Mrps34 SplA/ryanodine receptor domain and SOCS box containing 3, Rattus norvegicus

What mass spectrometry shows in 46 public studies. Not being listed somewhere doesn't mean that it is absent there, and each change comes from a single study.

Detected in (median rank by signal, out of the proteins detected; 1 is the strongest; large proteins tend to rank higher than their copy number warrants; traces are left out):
* atrial cardiomyocytes; no. 590 of 4400 (1 study)
* oligodendrocyte precursor cells; no. 870 of 3400 (1 study)
* heart; no. 1200 of 4500 (6 studies, 920 to 2600)
* left ventricle; no. 1400 of 5400 (1 study)
* kidney tubules; no. 1700 of 5900 (1 study)
* right ventricle; no. 1600 of 5300 (1 study)
* right atrium; no. 1900 of 5700 (1 study)
* left atrium; no. 1900 of 5600 (1 study)
* kidney; no. 2200 of 7300 (3 studies, 1700 to 2400)
* heart primordium; no. 2300 of 7200 (1 study)
* glomerulus; no. 2200 of 6200 (1 study)
* INS-1E cells; no. 2800 of 10000 (1 study)
* INS-1 cells; no. 2000 of 5000 (1 study)
* heart left ventricle; no. 1700 of 3300 (4 studies, 1200 to 2100)
* R28 cells; no. 1900 of 4200 (1 study)
* primitive heart tube; no. 2500 of 7100 (1 study)
* brain; no. 2400 of 6100 (2 studies, 2200 to 2500)
* bone marrow mesenchymal stromal cells; no. 2800 of 7300 (1 study)
* cortical neurons; no. 2300 of 4700 (1 study)
* cultured neuronal cells; no. 2700 of 6300 (1 study)
* cardiomyocytes; no. 2100 of 4000 (3 studies, 1600 to 3500)
* spinal cord; no. 2800 of 6700 (2 studies, 2200 to 3400)
* RCS cells; no. 2000 of 3400 (1 study)
* cardiomyocyte-neuron co-culture; no. 1700 of 2500 (1 study)
* cerebellum molecular layer; no. 2600 of 5100 (1 study)
* cerebellar white matter; no. 2600 of 4900 (1 study)
* NR8383 cells; no. 3100 of 6000 (1 study)
* liver; no. 2700 of 4200 (4 studies, 2300 to 3000)
* frontal cortex; no. 3200 of 5800 (2 studies, 3100 to 3300)
* cerebral cortex; no. 2700 of 3900 (1 study)
* hippocampus; no. 3700 of 6800 (4 studies, 2500 to 3900)
* testis; no. 3400 of 5600 (1 study)
* neurointermediate lobe of pituitary; no. 4700 of 7800 (1 study)

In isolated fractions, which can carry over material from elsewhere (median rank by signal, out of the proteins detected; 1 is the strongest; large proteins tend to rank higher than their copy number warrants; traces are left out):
* INS-1E cells, membranes; no. 1300 of 9300 (1 study)
* INS-1E cells, nucleus; no. 2700 of 9300 (1 study)

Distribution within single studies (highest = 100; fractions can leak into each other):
* kidney 100, skeletal muscle 60, testis 51, lung 18
* fractions of INS-1E cells: membranes 100, whole 40, nucleus 38

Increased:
* pregnancy (day 18 of gestation) vs non-pregnant [liver of adult female Wistar rats]: 1.7-fold (n=7)

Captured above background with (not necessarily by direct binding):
* Lys63-ubiquitin pull-down vs control pull-down [pull-downs from primary rat cortical neuron cultures]: 7.9-fold (n=3)

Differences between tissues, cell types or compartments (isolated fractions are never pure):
* cardiac fibroblasts vs cardiomyocytes [Rattus norvegicus]: 2.3-fold lower (n=3)
* membrane fraction vs total lysate [Rattus norvegicus INS-1E cells]: 2-fold higher (n=3)
* left atrium vs left ventricle [heart tissue of rats]: 1.9-fold lower (n=3)
* lung vs kidney [Rattus norvegicus]: 6-fold lower (n=4)
* leg muscle vs kidney [Rattus norvegicus]: 1.5-fold lower (n=4)
* testis vs kidney [Rattus norvegicus]: 1.9-fold lower (n=4)